SUPpressor (sup-12) in Caenorhabditis elegans

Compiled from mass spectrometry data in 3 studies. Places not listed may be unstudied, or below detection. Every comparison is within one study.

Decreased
whole L1 larvae of Caenorhabditis elegans (wild type N2); UV-B (60 mJ/cm2, 6 h) vs mock treatment: 1.5x (n=5)

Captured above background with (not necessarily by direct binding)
streptavidin pull-downs of biotinylated proteins from whole Caenorhabditis elegans animals; DAF-16::TurboID pull-down vs control line pull-down, wild-type background: quantified only in DAF-16 wild type (n=3)
oligo(dT) pull-downs from young adult wild-type Caenorhabditis elegans worms; UV-crosslinked vs non-crosslinked oligo(dT) capture, wild type: quantified only in WT crosslinked (n=2)
oligo(dT) pull-downs from young adult vhl-1(ok161) mutant Caenorhabditis elegans worms; UV-crosslinked vs non-crosslinked oligo(dT) capture, vhl-1(ok161) mutant: quantified only in vhl-1 crosslinked (n=2)